== thioredoxin-dependent peroxiredoxin (5578147) in Aedes aegypti ==

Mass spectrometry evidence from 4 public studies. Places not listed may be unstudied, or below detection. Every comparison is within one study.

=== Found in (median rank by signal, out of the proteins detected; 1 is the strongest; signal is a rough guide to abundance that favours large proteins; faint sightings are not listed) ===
- Aag-2 cells (Aedes aegypti with Chikungunya virus) — no. 190 of 1300 (1 study)
- adult female — no. 140 of 450 (1 study)
- embryo (Aedes aegypti with Wolbachia pipientis) — no. 270 of 1000 (1 study)
- midgut — no. 460 of 2900 (1 study)
- testis (Aedes aegypti with Wolbachia pipientis) — no. 440 of 2400 (1 study)
- Aag-2 cells — no. 340 of 1400 (1 study)
- larva — no. 440 of 860 (1 study)